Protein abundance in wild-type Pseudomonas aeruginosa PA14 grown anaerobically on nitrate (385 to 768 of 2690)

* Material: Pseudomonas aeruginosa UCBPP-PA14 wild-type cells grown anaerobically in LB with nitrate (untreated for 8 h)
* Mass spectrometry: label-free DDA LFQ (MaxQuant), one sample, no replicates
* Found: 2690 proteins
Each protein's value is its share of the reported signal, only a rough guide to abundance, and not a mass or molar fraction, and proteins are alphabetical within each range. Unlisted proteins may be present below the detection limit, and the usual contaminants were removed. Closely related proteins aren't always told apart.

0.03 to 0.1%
Arginine biosynthesis bifunctional protein ArgJ (argJ); Thioredoxin peroxidase (bcp); ATP-dependent Clp protease ATP-binding subunit ClpX (clpX); Outer membrane protein assembly factor BamD (comL); Transcriptional regulator CysB (cysB); Serine-type D-Ala-D-Ala carboxypeptidase (dacC); 4-hydroxy-tetrahydrodipicolinate synthase (dapA); GTPase Der (der).
Chaperone protein DnaJ (dnaJ); Ecotin (eco); Phosphogluconate dehydratase (edd); Esterase EstA (estA); Fructose-1,6-bisphosphatase class 1 (fbp); Formate dehydrogenase-O, major subunit (fdnG); Flavohemoprotein (fhp); Transcriptional regulator FleQ (fleQ).
Ferredoxin--NADP reductase (fpr); Cell division protein FtsA (ftsA); Cell division protein FtsZ (ftsZ); Glyceraldehyde-3-phosphate dehydrogenase (gapA); Phosphoglucosamine mutase (glmM); Serine hydroxymethyltransferase (glyA2); 2,3-bisphosphoglycerate-independent phosphoglycerate mutase (gpmI); Putative uroporphyrin-III C-methyltransferase (hemX).
Putative enzyme of heme biosynthesis (hemY); Bifunctional protein HldE (hldE); Iron-sulfur cluster assembly scaffold protein IscU (iscU); Leucine dehydrogenase (ldh); Outer-membrane lipoprotein carrier protein (lolA); Lipopolysaccharide biosynthetic protein LpxO2 (lpxO2); Methionine aminopeptidase (map); Efflux pump membrane transporter (mexB).
Molybdenum cofactor biosynthesis protein B (moaB2); NADH-quinone oxidoreductase subunit B (nuoB); Transcription termination/antitermination protein NusG (nusG); Porin (opbA); Putative lysin domain (PA14_00210); Putative acyl-CoA dehydrogenase (PA14_09630); DEAD/DEAH-box helicase domain-containing protein (PA14_15590); Zinc-type alcohol dehydrogenase-like protein (PA14_18160).
STAS-domain containing protein PA14_20770 (PA14_20770); Putative heparinase (PA14_23430); Putative chemotaxis transducer (PA14_26280); Putative ATPase, AAA family (PA14_29130); Putative hydrolase (PA14_29230); Putative chemotaxis transducer (PA14_29800); Putative methyl-accepting chemotaxis transducer (PA14_30820); Putative Zn-dependent oxidoreductase (PA14_32420).
DUF2383 domain-containing protein (PA14_36530); Bacteriohemerythrin (PA14_42860); Putative dienelactone hydrolase family protein (PA14_43840); Putative short-chain dehydrogenase (PA14_46890); Glutathione peroxidase (PA14_47550); Uncharacterized protein (PA14_53590); Putative short chain dehydrogenase (PA14_57050); Probable metallopeptidase (PA14_58375).
Putative methyl-accepting chemotaxis protein (PA14_64920); N-acetylglucosaminylphosphatidylinositol deacetylase (PA14_66140); Putative carbamoyltransferase (PA14_66170); Putative ABC transporter, periplasmic amino acid-binding protein (PA14_68070); Putative acetyltransferase (PA14_72260); Putative amidase (PA14_72660); Probable chromosome-partitioning protein ParB (parB); Poly(3-hydroxyalkanoic acid) synthase 1 (phaC1).
Putative poly(Hydroxyalcanoate) granule associated protein (phaI); Phenylalanine--tRNA ligase alpha subunit (pheS); Aminotransferase (phhC); Two-component response regulator PhoP (phoP); Putative hemin degrading factor (phuS); Phenazine biosynthesis protein PhzB 2 (phzB2); Type IV pilus response regulator PilH (pilH); PqsB (pqsB).
Oligopeptidase A (prlC); Gamma-glutamyl phosphate reductase (proA); Amidophosphoribosyltransferase (purF); Protein RecA (recA); ATP-dependent RNA helicase RhlE (rhlE); Ribose-5-phosphate isomerase A (rpiA); Large ribosomal subunit protein uL29 (rpmC); Small ribosomal subunit protein bS6 (rpsF).
Chromosome partition protein Smc (smc); Putative ornithine decarboxylase (speC); Putative toluene tolerance protein (ttg2D); Tyrosine--tRNA ligase (tyrZ); Cyclic AMP receptor-like protein (vfr).

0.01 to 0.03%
Acetyl-coenzyme A carboxylase carboxyl transferase subunit alpha (accA); Acetyl-coenzyme A carboxylase carboxyl transferase subunit beta (accD); Putative acyl-CoA dehydrogenase (acdA); Acetate kinase (ackA); S-(hydroxymethyl)glutathione dehydrogenase (adhC); AMP nucleosidase (amn); Acetylglutamate kinase (argB); N-acetyl-gamma-glutamyl-phosphate reductase (argC); Ornithine carbamoyltransferase (argF); Argininosuccinate lyase (argH); Bifunctional polymyxin resistance protein ArnA (arnA); UDP-4-amino-4-deoxy-L-arabinose--oxoglutarate aminotransferase (arnB); 3-phosphoshikimate 1-carboxyvinyltransferase (aroA); Arginine/ornithine succinyltransferase AII subunit (aruG).
Aspartate-semialdehyde dehydrogenase (asd); Putative asparagine synthetase, glutamine-hydrolyzing (asnB); Aspartate ammonia-lyase (aspA); Succinylglutamate desuccinylase (astE); ATP synthase subunit a (atpB); ATP synthase subunit delta (atpH); 3-hydroxybutyrate dehydrogenase (bdhA); Oxygen-dependent choline dehydrogenase (betA); Dihydrolipoamide acetyltransferase component of pyruvate dehydrogenase complex (bkdB); Cold acclimation protein B (capB); Carbamoyl-phosphate synthase small chain (carA); Cytochrome c-type biogenesis protein CcmE (ccmE); Histidine kinase (cheA); Protein-glutamate methylesterase/protein-glutamine glutaminase (cheB).
Chemotaxis protein methyltransferase (cheR); 3-demethoxyubiquinol 3-hydroxylase (coq7); Chloroperoxidase (cpo); Cell division coordinator CpoB (cpoB); Exodeoxyribonuclease III (crc); CRISPR-associated protein Csy1 (csy1); Putative carboxyl-terminal protease (ctpA); Putative methyl-accepting chemotaxis transducer (ctpH); Cysteine synthase (cysK); Sulfate-binding protein of ABC transporter (cysP); Cysteine--tRNA ligase (cysS); Alanine racemase (dadX); RNA polymerase-binding transcription factor DksA (dksA); Chromosomal replication initiator protein DnaA (dnaA).
Di/tripeptide-binding protein 4 (dppA4); Probable D-serine dehydratase (dsdA); 1-deoxy-D-xylulose-5-phosphate synthase (dxs); Glyoxalase (elbB); GTPase Era (era); ExoU (exoU); 3-hydroxyacyl-[acyl-carrier-protein] dehydratase FabZ (fabZ); Putative iron ABC transporter, periplasmic iron-binding protein (fbpA); Putative ferredoxin (fixG); Putative binding protein component of ABC transporter (fliY); ATP-dependent zinc metalloprotease FtsH (ftsH); Signal recognition particle receptor FtsY (ftsY); Fumarate hydratase class I (fumA); Fumarate hydratase class II (fumC2).
Putative glyceraldehyde-3-phosphate dehydrogenase (gapB); Glutaryl-CoA dehydrogenase (gcdH); Glycine cleavage system H protein (gcvH1); Glycine cleavage system H protein (gcvH2); Aminomethyltransferase (gcvT1); Glutamine--fructose-6-phosphate aminotransferase [isomerizing] (glmS); Bifunctional protein GlmU (glmU); Lactoylglutathione lyase (gloA3); Glycerol-3-phosphate dehydrogenase (glpD); Putative ATP-binding component of ABC transporter (gltL); Glycine--tRNA ligase alpha subunit (glyQ); Acyl-CoA carboxyltransferase beta chain (gnyB); Citronelloyl-CoA dehydrogenase, GnyD (gnyD); Glutathione reductase (gor).
Glutamate--cysteine ligase (gshA); Glutathione synthetase (gshB); Putative general secretory pathway related protein (gspE); Glutamate-1-semialdehyde 2,1-aminomutase (hemL); RNA polymerase-associated protein RapA (hepA); Histidinol dehydrogenase (hisD); ATP phosphoribosyltransferase regulatory subunit (hisZ); Homoserine dehydrogenase (hom); 4-hydroxyphenylpyruvate dioxygenase (hpd); Inhibitor of cysteine peptidase (icp); Integration host factor subunit alpha (ihfA); L-threonine dehydratase (ilvA1); Dihydroxy-acid dehydratase (ilvD); Translation initiation factor IF-1 (infA).
Octylprenyl diphosphate synthase (ispB); 4-hydroxy-3-methylbut-2-en-1-yl diphosphate synthase (flavodoxin) (ispG); Catalase (katE); 2-dehydro-3-deoxyphosphooctonate aldolase (kdsA); 3-deoxy-manno-octulosonate cytidylyltransferase (kdsB); Elastase (lasB); 2-isopropylmalate synthase (leuA); DNA ligase (ligA); Lipoprotein-releasing system ATP-binding protein LolD (lolD); UDP-3-O-acyl-N-acetylglucosamine deacetylase (lpxC); L-threonine aldolase (ltaA); Diaminopimelate decarboxylase (lysA); Aspartokinase (lysC); NAD-dependent malic enzyme (maeA).
Methylenetetrahydrofolate reductase (metF); Methionine synthase (metH); HTH-type transcriptional regulator MetR (metR); O-succinylhomoserine sulfhydrylase (metZ); Transcription-repair-coupling factor (mfd); Probable malate:quinone oxidoreductase (mqoB); Iron-sulfur cluster carrier protein (mrp); Peptide methionine sulfoxide reductase MsrA (msrA); Negative regulator for alginate biosynthesis MucB (mucB); UDP-N-acetylmuramate--L-alanine ligase (murC); UDP-N-acetylmuramoylalanine--D-glutamate ligase (murD); UDP-N-acetylmuramoyl-L-alanyl-D-glutamate--2,6-diaminopimelate ligase (murE); UDP-N-acetylmuramoyl-tripeptide--D-alanyl-D-alanine ligase (murF); UDP-N-acetylglucosamine--N-acetylmuramyl-(pentapeptide) pyrophosphoryl-undecaprenol N-acetylglucosamine transferase (murG).
Respiratory nitrate reductase gamma chain (narI); Putative nitrite extrusion protein (narK1); Siroheme decarboxylase (nirH); Heme d1 biosynthesis protein NirJ (nirJ); Nitric-oxide reductase subunit B (norB); ATP/GTP binding protein NosF (nosF); NosR Regulatory protein for N2O reductase (nosR); Transcriptional repressor NrdR (nrdR); Nonspecific ribonucleoside hydrolase (nuh); NADH dehydrogenase I subunit E (nuoE); NADH-quinone oxidoreductase subunit I (nuoI); Putative transcarboxylase subunit (oadA); GTPase Obg (obg); Outer membrane copper receptor OprC (oprC).
Putative oxidoreductase (ordL); Osmotically inducible lipoprotein OsmE (osmE); DUF1993 domain-containing protein (PA14_00670); Gly-zipper_Omp domain-containing protein (PA14_00820); Putative RND efflux membrane fusion protein (PA14_01960); Putative chemotaxis transducer (PA14_02270); DUF3944 domain-containing protein (PA14_03360); Transcriptional regulator (PA14_04010); Putative oxidoreductase, FAD-binding (PA14_04140); Putative peptidase (PA14_04870); Putative zinc protease (PA14_04890); Zn_protease domain-containing protein (PA14_06040); PPM-type phosphatase domain-containing protein (PA14_06150); Putative acetyltransferase, GNAT family (PA14_06250).
Putative acyl-CoA dehydrogenase (PA14_06640); Putative acetolactate synthase large subunit (PA14_09820); Putative short chain dehydrogenase (PA14_11130); Probable acetyltransferase (PA14_11750); Oxidoreductase (PA14_11890); MaoC-like domain-containing protein (PA14_11910); Possible acyl-CoA dehydrogenase (PA14_12450); Probable AsnC-family transcriptional regulator (PA14_12570); DUF1329 domain-containing protein (PA14_13140); PINc domain-containing protein (PA14_13190); Putative periplasmic transport protein (PA14_14230); Putative ABC-type transport protein, periplasmic c (PA14_14390); Putative Rrf2 family protein (PA14_14710); HTH cro/C1-type domain-containing protein (PA14_14860).
Ancillary SecYEG translocon subunit (PA14_14900); Possible Type II restriction enzyme, methylase subunit (PA14_15580); AAA_13 domain-containing protein (PA14_15610); Putative phage shock protein (PA14_16150); Putative lipoprotein (PA14_16640); Putative arsenate reductase, glutaredoxin family (PA14_16970); AMP nucleosidase (PA14_17550); Putative metallo-beta-lactamase superfamily protein (PA14_17570); Polyphosphate kinase-2-related domain-containing protein (PA14_19410); Putativ isomerase (PA14_20960); Putative membrane fusion protein (PA14_21290); Putative transcriptional regulator, LysR family (PA14_22470); Putative periplasmic inhibitor/zinc-resistance associated protein (PA14_22740); Probable lipid kinase YegS-like (PA14_24970).
MOSC domain-containing protein (PA14_24980); Electron transfer flavoprotein-ubiquinone oxidoreductase (PA14_25840); Alpha/beta hydrolase (PA14_26190); Putative chemotaxis transducer (PA14_29760); Putative short-chain dehydrogenase (PA14_31510); Putative non-ribosomal peptide synthetase (PA14_34840); Probable carbamoyl transferase (PA14_37745); Putative cysteine proteases (PA14_38080); Putative chemotaxis transducer (PA14_39560); Putative sterol carrier protein (PA14_40860); Putative short-chain dehydrogenase (PA14_40890); Putative Enoyl-CoA hydratase (PA14_40980); Putative membrain protein (PA14_41710); Macro domain-containing protein (PA14_41970).
Putative ClpA/B-type protease (PA14_42980); Putative glutathione S-transferase (PA14_43530); Putative methyl-accepting chemotaxis transducer (PA14_43710); START domain-containing protein (PA14_44080); Lipoprotein (PA14_46520); Probable transglycolase (PA14_49280); HIT domain-containing protein (PA14_51860); Putative pterin-4-alpha-carbinolamine dehydratase (PA14_53000); N-acetylmuramoyl-L-alanine amidase domain-containing protein (PA14_53820); Folate-binding protein (PA14_54480); Probable enoyl-CoA hydratase/isomerase (PA14_54660); DUF721 domain-containing protein (PA14_57250); Putative lipoprotein (PA14_57480); Putative secreted lipoprotein (PA14_57510).
Cytochrome b (PA14_57560); Putative oxidoreductase, aldo/keto reductase famil (PA14_57600); MlaD domain-containing protein (PA14_57850); Putative membrane protein (PA14_58250); Putative DNA-binding response regulator (PA14_58300); Putative methyl-accepting chemotaxis protein (PA14_58650); Uncharacterized protein (PA14_59840); Endopeptidase La (PA14_60550); CopD domain-containing protein (PA14_61000); DUF465 domain-containing protein (PA14_61010); Putative methyl-accepting chemotaxis protein (MCP) (PA14_61300); Renalase (PA14_61600); DUF748 domain-containing protein (PA14_62650); CsbD domain-containing protein (PA14_62680).
Putative two-component response regulator (PA14_63210); Putative short-chain dehydrogenase (PA14_63270); Putative lipoprotein (PA14_63340); Putative oxidoreductase (PA14_64840); Putative glycosyl transferase (PA14_66160); Putative universal stress protein (PA14_66460); Putative methyl-accepting chemotaxis transducer (PA14_67010); Putative amino acid ABC transporter, periplasmic amino acid-binding protein (PA14_67050); DUF3999 domain-containing protein (PA14_67520); Probable c4-dicarboxylate-binding protein (PA14_68260); Putative beta-ketoacyl synthase (PA14_68360); Putative transcriptional regulator, LysR family (PA14_70560); Proline iminopeptidase (pap); DNA topoisomerase 4 subunit A (parC).
DNA topoisomerase 4 subunit B (parE); Poly(A) polymerase I (pcnB); Pyridoxine/pyridoxamine 5'-phosphate oxidase (pdxH); Aminopeptidase P (pepP); Glucose-6-phosphate isomerase (pgi); Poly(3-hydroxyalkanoic acid) synthase 2 (phaC2); (R)-specific enoyl-CoA hydratase (phaJ1); Phenylalanine--tRNA ligase beta subunit (pheT); Probable phenazine biosynthesis protein (phzB1); Probable phenazine biosynthesis protein (phzF1); Type 4 fimbrial biogenesis protein PilM (pilM); Type 4 fimbrial biogenesis protein PilN (pilN); PmbA protein (pmbA); DNA polymerase I (polA).
Phosphoenolpyruvate carboxylase (ppc); Putative peptidyl-prolyl cis-trans isomerase D (ppiD); Exopolyphosphatase (ppx); PqsC (pqsC); 2-heptyl-3-hydroxy-4(1H)-quinolone synthase (pqsH); Glutamate 5-kinase (proB); Ribose-phosphate pyrophosphokinase (prs); Type 3 secretion system secretin (pscC); Phosphoenolpyruvate--protein phosphotransferase (ptsP); Adenylosuccinate lyase (purB); N5-carboxyaminoimidazole ribonucleotide mutase (purE); Bifunctional purine biosynthesis protein PurH (purH); Phosphoribosylformylglycinamidine cyclo-ligase (purM); Formate-dependent phosphoribosylglycinamide formyltransferase (purT).
Sodium/proline symporter (putP); Dihydroorotase (pyrC); Orotate phosphoribosyltransferase (pyrE); Uridylate kinase (pyrH); Recombination-associated protein RdgC (rdgC); GTP pyrophosphokinase (relA); ATP-dependent RNA helicase RhlB (rhlB); Acylhomoserine lactone dependent transcriptional regulator (rhlR); 6,7-dimethyl-8-ribityllumazine synthase (ribH); Ribosome modulation factor (rmf); dTDP-4-dehydrorhamnose 3,5-epimerase (rmlC); dTDP-4-dehydrorhamnose reductase (rmlD); Large ribosomal subunit protein bL12 (rplL); Large ribosomal subunit protein bL32 (rpmF).
Ribosomal RNA small subunit methyltransferase H (rsmH); 3-oxoadipate CoA-transferase (scoA); Succinate dehydrogenase cytochrome b556 subunit (sdhC); Succinate dehydrogenase hydrophobic membrane anchor subunit (sdhD); Protein-export protein SecB (secB); Phosphoserine aminotransferase (serC); Putative protease (sohB); Biosynthetic arginine decarboxylase (speA); Guanosine-3,5-bis(diphosphate) 3-pyrophosphohydrolase (spoT); Polyamine transport protein (spuE); Inositol-1-monophosphatase (suhB); Thiazole synthase (thiG); Threonine synthase (thrC); Tol-Pal system protein TolQ (tolQ).
Protein TonB (tonB); Triosephosphate isomerase (tpiA); Tryptophan synthase alpha chain (trpA); Tryptophan--tRNA ligase (trpS); Thioredoxin (trxA); Thioredoxin reductase (trxB1); Ubiquinone biosynthesis O-methyltransferase (ubiG); Ubiquinone biosynthesis protein UbiV (ubiV); Uracil phosphoribosyltransferase (upp); UvrABC system protein A (uvrA); Putative methyl-accepting chemotaxis transducer (wspA); General secretion pathway protein D (xcpQ); Xanthine phosphoribosyltransferase (xpt); Putative sporulation protein (ycgB).
Ribosome-binding ATPase YchF (ychF); Pseudouridine synthase (yciL); Putative peptidase (yegQ); Putative acyl-CoA thiolase (yfcY); Cell division protein ZipA (zipA).